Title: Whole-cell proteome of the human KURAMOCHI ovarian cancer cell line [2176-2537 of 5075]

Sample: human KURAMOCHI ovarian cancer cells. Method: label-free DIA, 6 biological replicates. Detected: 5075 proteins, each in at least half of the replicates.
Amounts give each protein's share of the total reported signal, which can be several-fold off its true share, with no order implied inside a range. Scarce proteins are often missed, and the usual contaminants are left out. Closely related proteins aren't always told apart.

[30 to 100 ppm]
Aladin (AAAS); Active breakpoint cluster region-related protein (ABR); Apoptotic chromatin condensation inducer in the nucleus (ACIN1); Long-chain-fatty-acid--CoA ligase 4 (ACSL4); Disintegrin and metalloproteinase domain-containing protein 10 (ADAM10); Acireductone dioxygenase (ADI1); Activity-dependent neuroprotector homeobox protein (ADNP); Arf-GAP domain and FG repeat-containing protein 1 (AGFG1); Protein AHNAK2 (AHNAK2); CD166 antigen (ALCAM); Ankyrin repeat domain-containing protein 17 (ANKRD17/ANKHD1); AP-1 complex subunit mu-1 (AP1M1); AP-1 complex subunit sigma-1A (AP1S1); AP-3 complex subunit delta-1 (AP3D1); Amyloid-beta precursor protein (APP); Rho GTPase-activating protein 17 (ARHGAP17); Rho guanine nucleotide exchange factor 5 (ARHGEF5); AT-rich interactive domain-containing protein 2 (ARID2); Protein ARK2N (ARK2N); Armadillo repeat-containing protein 8 (ARMC8); Actin-related protein 2/3 complex subunit 1A (ARPC1A); Atlastin-2 (ATL2); V-type proton ATPase 116 kDa subunit a 1 (ATP6V0A1); BRISC and BRCA1-A complex member 2 (BABAM2); Mitochondrial chaperone BCS1 (BCS1L); Dual E2 ubiquitin-conjugating enzyme/E3 ubiquitin-protein ligase BIRC6 (BIRC6); Ribosome biogenesis protein BOP1 (BOP1); Calcium-binding protein 39 (CAB39).
Macrophage-capping protein (CAPG); Histone-arginine methyltransferase CARM1 (CARM1); Peripheral plasma membrane protein CASK (CASK); Caspase-8 (CASP8); Catalase (CAT); Chromobox protein homolog 8 (CBX8); Cell cycle and apoptosis regulator protein 2 (CCAR2); Coiled-coil domain-containing protein 124 (CCDC124); Coiled-coil domain-containing protein 22 (CCDC22); PAT complex subunit CCDC47 (CCDC47); CD2-associated protein (CD2AP); CD2 antigen cytoplasmic tail-binding protein 2 (CD2BP2); Cell division cycle protein 23 homolog (CDC23); Cyclin-dependent kinase 2 (CDK2); Cyclin-dependent kinase 5 (CDK5); Cyclin-dependent kinase 6 (CDK6); Cyclin-dependent kinase 9 (CDK9); Chromosome alignment-maintaining phosphoprotein 1 (CHAMP1); Cysteine and histidine-rich domain-containing protein 1 (CHORDC1); Chromatin accessibility complex protein 1 (CHRAC1); Probable cytosolic iron-sulfur protein assembly protein CIAO1 (CIAO1); ATP-dependent clpX-like chaperone, mitochondrial (CLPX); Carboxymethylenebutenolidase homolog (CMBL); Cytochrome c oxidase assembly factor 6 homolog (COA6); Bifunctional coenzyme A synthase (COASY); COP9 signalosome complex subunit 3 (COPS3); COP9 signalosome complex subunit 7b (COPS7B); COP9 signalosome complex subunit 8 (COPS8).
Coronin-7 (CORO7); Cytochrome c oxidase subunit 7A2-like, mitochondrial (COX7A2L); Carboxypeptidase D (CPD); Cleavage and polyadenylation specificity factor subunit 2 (CPSF2); Casein kinase II subunit alpha' (CSNK2A2); Cleavage stimulation factor subunit 3 (CSTF3); C-terminal-binding protein 2 (CTBP2); Beta-catenin-like protein 1 (CTNNBL1); RNA polymerase-associated protein CTR9 homolog (CTR9); Cytochrome b5 reductase 4 (CYB5R4); Cytoplasmic FMR1-interacting protein 2 (CYFIP2); Dachshund homolog 1 (DACH1); DDB1- and CUL4-associated factor 7 (DCAF7); Dynactin subunit 4 (DCTN4); dCTP pyrophosphatase 1 (DCTPP1); ATP-dependent RNA helicase DDX18 (DDX18); Probable ATP-dependent RNA helicase DDX27 (DDX27); DNA fragmentation factor subunit alpha (DFFA); Dihydrofolate reductase (DHFR); Dehydrogenase/reductase SDR family member 1 (DHRS1); Death-inducer obliterator 1 (DIDO1); Disks large-associated protein 4 (DLGAP4); DnaJ homolog subfamily C member 13 (DNAJC13); Mitochondrial import inner membrane translocase subunit TIM14 (DNAJC19); DnaJ homolog subfamily C member 9 (DNAJC9); Dynamin-3 (DNM3); Dedicator of cytokinesis protein 4 (DOCK4); Segment polarity protein dishevelled homolog DVL-2 (DVL2).
Dynein light chain Tctex-type 1 (DYNLT1); Nondiscriminating glutamyl-tRNA synthetase EARS2, mitochondrial (EARS2); Probable rRNA-processing protein EBP2 (EBNA1BP2); Enhancer of mRNA-decapping protein 4 (EDC4); Early endosome antigen 1 (EEA1); Etoposide-induced protein 2.4 homolog (EI24); EARP and GARP complex-interacting protein 1 (EIPR1); ER membrane protein complex subunit 2 (EMC2); ER membrane protein complex subunit 4 (EMC4); Endonuclease domain-containing 1 protein (ENDOD1); Gamma-enolase (ENO2); Epithelial cell adhesion molecule (EPCAM); Epidermal growth factor receptor substrate 15 (EPS15); Epidermal growth factor receptor kinase substrate 8-like protein 1 (EPS8L1); ELKS/Rab6-interacting/CAST family member 1 (ERC1); General transcription and DNA repair factor IIH helicase/translocase subunit XPB (ERCC3); ERI1 exoribonuclease 3 (ERI3); Oxaloacetate tautomerase FAHD1, mitochondrial (FAHD1); Protein NOXP20 (FAM114A1); Glycosaminoglycan xylosylkinase (FAM20B); FERM, ARHGEF and pleckstrin domain-containing protein 1 (FARP1); Four and a half LIM domains protein 1 (FHL1); Fragile X messenger ribonucleoprotein 1 (FMR1); Formin-binding protein 1-like (FNBP1L); FUN14 domain-containing protein 2 (FUNDC2); Frataxin, mitochondrial (FXN); GA-binding protein alpha chain (GABPA); Galactose mutarotase (GALM).
Galactose-1-phosphate uridylyltransferase (GALT); Transcriptional repressor p66-beta (GATAD2B); Glutamyl-tRNA(Gln) amidotransferase subunit B, mitochondrial (GATB); Golgi-specific brefeldin A-resistance guanine nucleotide exchange factor 1 (GBF1); Golgi to ER traffic protein 4 homolog (GET4); Beta-galactosidase (GLB1); Cytokine-like nuclear factor N-PAC (GLYR1); Glypican-4 (GPC4); Glycogen synthase kinase-3 alpha (GSK3A); Maleylacetoacetate isomerase (GSTZ1); General transcription factor IIF subunit 2 (GTF2F2); Beta-glucuronidase (GUSB); 5'-deoxynucleotidase HDDC2 (HDDC2); Hexokinase-2 (HK2); Heterogeneous nuclear ribonucleoprotein F (HNRNPF); Putative heat shock protein HSP 90-beta 4 (HSP90AB4P); Heat shock 70 kDa protein 14 (HSPA14); Heat shock 70 kDa protein 4L (HSPA4L); Hsp70-binding protein 1 (HSPBP1); Huntingtin-interacting protein K (HYPK); Isocitrate dehydrogenase [NAD] subunit beta, mitochondrial (IDH3B); Interferon-induced protein 44-like (IFI44L); Intraflagellar transport protein 25 homolog (IFT25); Immunoglobulin-binding protein 1 (IGBP1); Interleukin-1 receptor accessory protein (IL1RAP); IST1 homolog (IST1); Integrin beta-4 (ITGB4); Integral membrane protein 2C (ITM2C).
Intersectin-1 (ITSN1); Protein IWS1 homolog (IWS1); Kelch repeat and BTB domain-containing protein 4 (KBTBD4); Lysine-specific histone demethylase 1A (KDM1A); Kinesin-like protein KIF16B (KIF16B); Kinesin-like protein KIF1A (KIF1A); Kinesin-like protein KIF2A (KIF2A); Kin of IRRE-like protein 1 (KIRREL1); Kinesin light chain 1 (KLC1); Kinesin light chain 4 (KLC4); Serine beta-lactamase-like protein LACTB, mitochondrial (LACTB); Phospholysine phosphohistidine inorganic pyrophosphate phosphatase (LHPP); LIM and senescent cell antigen-like-containing domain protein 3 (LIMS3/LIMS4); Lysophospholipid acyltransferase 5 (LPCAT3); E3 ubiquitin-protein ligase LRSAM1 (LRSAM1); Protein LSM12 (LSM12); U6 snRNA-associated Sm-like protein LSm4 (LSM4); Luc7-like protein 3 (LUC7L3); Leucine zipper protein 1 (LUZP1); Cation-dependent mannose-6-phosphate receptor (M6PR); Microtubule-associated protein 2 (MAP2); MAP7 domain-containing protein 1 (MAP7D1); Mitogen-activated protein kinase 14 (MAPK14); Methyl-CpG-binding domain protein 2 (MBD2); Malonyl-CoA-acyl carrier protein transacylase, mitochondrial (MCAT); Calcium uniporter protein, mitochondrial (MCU); Mediator of DNA damage checkpoint protein 1 (MDC1); MTOR-associated protein MEAK7 (MEAK7).
Protein MEMO1 (MEMO1); Methionine aminopeptidase 1 (METAP1); MICAL-like protein 1 (MICALL1); Mesoderm induction early response protein 1 (MIER1); Mitochondrial intermediate peptidase (MIPEP); Matrix metalloproteinase-14 (MMP14); MMS19 nucleotide excision repair protein homolog (MMS19); MOB kinase activator 1B (MOB1B/MOB1A); Helicase MOV-10 (MOV10); Myosin phosphatase Rho-interacting protein (MPRIP); Large ribosomal subunit protein uL10m (MRPL10); Large ribosomal subunit protein uL16m (MRPL16); Large ribosomal subunit protein bL21m (MRPL21); Large ribosomal subunit protein bL28m (MRPL28); Large ribosomal subunit protein mL44 (MRPL44); Large ribosomal subunit protein bL9m (MRPL9); Small ribosomal subunit protein uS14m (MRPS14); Large ribosomal subunit protein mL66 (MRPS18A); Small ribosomal subunit protein mS26 (MRPS26); Small ribosomal subunit protein mS27 (MRPS27); Small ribosomal subunit protein mS33 (MRPS33); Myb-binding protein 1A (MYBBP1A); Myelin expression factor 2 (MYEF2); Myosin-11 (MYH11); Myosin-14 (MYH14); Unconventional myosin-XVIIIa (MYO18A); N-alpha-acetyltransferase 25, NatB auxiliary subunit (NAA25); Nicotinate phosphoribosyltransferase (NAPRT).
Asparaginyl-tRNA synthetase (NARS2); Neurochondrin (NCDN); Neuronal calcium sensor 1 (NCS1); NADH dehydrogenase [ubiquinone] 1 beta subcomplex subunit 4 (NDUFB4); NADH dehydrogenase [ubiquinone] 1 beta subcomplex subunit 5, mitochondrial (NDUFB5); Serine/threonine-protein kinase Nek7 (NEK7); Negative elongation factor C/D (NELFCD); Na(+)/H(+) exchange regulatory cofactor NHE-RF2 (NHERF2); NHL repeat-containing protein 2 (NHLRC2); Protein NipSnap homolog 3A (NIPSNAP3A); Nucleolar complex protein 2 homolog (NOC2L); NPC intracellular cholesterol transporter 2 (NPC2); Nuclear receptor-binding protein 2 (NRBP2); Nurim (NRM); NSFL1 cofactor p47 (NSFL1C); 5'-nucleotidase domain-containing protein 1 (NT5DC1); NudC domain-containing protein 2 (NUDCD2); Tudor-interacting repair regulator protein (NUDT16L1); Nucleoporin p54 (NUP54); Nuclear RNA export factor 1 (NXF1); Protein O-GlcNAcase (OGA); Ubiquitin thioesterase otulin (OTULIN); Oxidation resistance protein 1 (OXR1); Protein kinase C and casein kinase substrate in neurons protein 3 (PACSIN3); RNA polymerase II-associated factor 1 homolog (PAF1); PALM2-AKAP2 fusion protein (PALM2AKAP2); InaD-like protein (PATJ); Ethanolamine-phosphate cytidylyltransferase (PCYT2).
PDZ and LIM domain protein 2 (PDLIM2); Sister chromatid cohesion protein PDS5 homolog B (PDS5B); Protein pelota homolog (PELO); Pescadillo homolog (PES1); ATP-dependent 6-phosphofructokinase, muscle type (PFKM); PHD finger protein 23 (PHF23); GPI-anchor transamidase (PIGK); GPI-anchor transamidase component PIGT (PIGT); Peptidyl-prolyl cis-trans isomerase NIMA-interacting 4 (PIN4); Phosphatidylinositol transfer protein alpha isoform (PITPNA); Phosphatidylinositol transfer protein beta isoform (PITPNB); Pyruvate kinase PKLR (PKLR); Plasminogen receptor (KT) (PLGRKT); Plexin-B2 (PLXNB2); Bifunctional polynucleotide phosphatase/kinase (PNKP); GDP-fucose protein O-fucosyltransferase 2 (POFUT2); DNA polymerase delta catalytic subunit (POLD1); DNA-directed RNA polymerases I and III subunit RPAC2 (POLR1D); DNA-directed RNA polymerases I, II, and III subunit RPABC1 (POLR2E); Ribonucleases P/MRP protein subunit POP1 (POP1); Peptidyl-prolyl cis-trans isomerase D (PPID); Peptidyl-prolyl cis-trans isomerase F, mitochondrial (PPIF); Peptidyl-prolyl cis-trans isomerase-like 4 (PPIL4); Protein phosphatase 1B (PPM1B); Protein phosphatase methylesterase 1 (PPME1); Protoporphyrinogen oxidase (PPOX); Serine/threonine-protein phosphatase 2A 55 kDa regulatory subunit B alpha isoform (PPP2R2A); Serine/threonine-protein phosphatase 2A 56 kDa regulatory subunit alpha isoform (PPP2R5A).
Serine/threonine-protein phosphatase 4 regulatory subunit 1 (PPP4R1); Serine/threonine-protein phosphatase 6 catalytic subunit (PPP6C); Palmitoyl-protein thioesterase 1 (PPT1); Prolyl endopeptidase-like (PREPL); U4/U6 small nuclear ribonucleoprotein Prp3 (PRPF3); U4/U6 small nuclear ribonucleoprotein Prp31 (PRPF31); Protein PRRC2A (PRRC2A); Peroxiredoxin-like 2A (PRXL2A); 26S proteasome non-ATPase regulatory subunit 9 (PSMD9); Prostaglandin E synthase 2 (PTGES2); Pumilio homolog 3 (PUM3); Ras-related protein Rab-10 (RAB10); Ras-related protein Rab-1A (RAB1A); Ras-related protein Rab-1B (RAB1B); Ras-related protein Rab-21 (RAB21); Ras-related protein Rab-23 (RAB23); Ras-related protein Rab-32 (RAB32); Prenylated Rab acceptor protein 1 (RABAC1); Ras-related protein Rap-1A (RAP1A); Retinoblastoma-binding protein 5 (RBBP5); Histone-binding protein RBBP7 (RBBP7); RNA-binding protein 10 (RBM10); RNA-binding protein 12B (RBM12B); RNA-binding protein 25 (RBM25); RNA-binding protein 3 (RBM3); RNA-binding protein 4 (RBM4); Rhophilin-2 (RHPN2); Antiviral innate immune response receptor RIG-I (RIGI).
Rho family-interacting cell polarization regulator 1 (RIPOR1); Regulator of microtubule dynamics protein 3 (RMDN3); Small ribosomal subunit protein uS19 (RPS15); Ras-related GTP-binding protein C (RRAGC); Ribosomal RNA processing protein 1 homolog B (RRP1B); RUN and FYVE domain-containing protein 1 (RUFY1); SEC23-interacting protein (SEC23IP); Nucleoporin SEH1 (SEH1L); Selenoprotein F (SELENOF); Sentrin-specific protease 3 (SENP3); Selenide, water dikinase 1 (SEPHS1); Neuronal-specific septin-3 (SEPTIN3); Splicing factor 3B subunit 4 (SF3B4); Endophilin-B2 (SH3GLB2); SH3 domain-containing kinase-binding protein 1 (SH3KBP1); Protein Shroom1 (SHROOM1); Shootin-1 (SHTN1); Monocarboxylate transporter 1 (SLC16A1); Long-chain fatty acid transport protein 4 (SLC27A4); SWI/SNF-related matrix-associated actin-dependent regulator of chromatin subfamily A member 2 (SMARCA2/SMARCA4); SWI/SNF-related matrix-associated actin-dependent regulator of chromatin subfamily D member 1 (SMARCD1); Alpha-synuclein (SNCA); Sorting nexin-27 (SNX27); Sorting nexin-6 (SNX6); Protein SON (SON); Sorbitol dehydrogenase (SORD); Spectrin beta chain, non-erythrocytic 2 (SPTBN2); Signal recognition particle subunit SRP72 (SRP72).
Protein phosphatase Slingshot homolog 3 (SSH3); Double-stranded RNA-binding protein Staufen homolog 2 (STAU2); Serine/threonine-protein kinase 3 (STK3); Spermatid perinuclear RNA-binding protein (STRBP); Syntaxin-4 (STX4); Transcription elongation factor SPT4 (SUPT4H1); Switch-associated protein 70 (SWAP70); Nesprin-2 (SYNE2); Translational activator of cytochrome c oxidase 1 (TACO1); Antigen peptide transporter 1 (TAP1); TBC1 domain family member 9B (TBC1D9B); Testis-expressed protein 10 (TEX10); Transcription factor A, mitochondrial (TFAM); Trans-Golgi network integral membrane protein 2 (TGOLN2); Thimet oligopeptidase (THOP1); tRNA (guanine(6)-N(2))-methyltransferase THUMP3 (THUMPD3); Thy-1 membrane glycoprotein (THY1); Transmembrane 9 superfamily member 1 (TM9SF1); Transmembrane 9 superfamily member 2 (TM9SF2); Calcium load-activated calcium channel (TMCO1); Protein kish-A (TMEM167A); Transmembrane protein 70, mitochondrial (TMEM70); Transmembrane and ubiquitin-like domain-containing protein 1 (TMUB1); Torsin-1A-interacting protein 2 (TOR1AIP2); Tumor protein p53-inducible protein 11 (TP53I11); Tubulin polymerization-promoting protein family member 3 (TPPP3); TRIO and F-actin-binding protein (TRIOBP); E3 ubiquitin-protein ligase TRIP12 (TRIP12).
TSC22 domain family protein 1 (TSC22D1); Translin-associated protein X (TSNAX); Thiosulfate sulfurtransferase (TST); Tubulin beta-2A chain (TUBB2A/TUBB2B); Gamma-tubulin complex component 3 (TUBGCP3); U2 snRNP-associated SURP motif-containing protein (U2SURP); Ubiquitin-like modifier-activating enzyme 5 (UBA5); Ubiquitin conjugation factor E4 A (UBE4A); UBX domain-containing protein 6 (UBXN6); UBX domain-containing protein 7 (UBXN7); Unconventional prefoldin RPB5 interactor 1 (URI1); Ubiquitin carboxyl-terminal hydrolase 47 (USP47); Utrophin (UTRN); Vacuole membrane protein 1 (VMP1); Vam6/Vps39-like protein (VPS39); von Willebrand factor A domain-containing protein 8 (VWA8); Ribosome biogenesis protein WDR12 (WDR12); ATPase WRNIP1 (WRNIP1); Exportin-5 (XPO5); Tyrosine-protein kinase Yes (YES1); Protein YIF1A (YIF1A); Protein YIF1B (YIF1B); Zinc finger CCCH domain-containing protein 15 (ZC3H15); Zinc finger CCCH domain-containing protein 4 (ZC3H4); Zinc finger CCCH-type antiviral protein 1-like (ZC3HAV1L); Zinc finger protein 638 (ZNF638).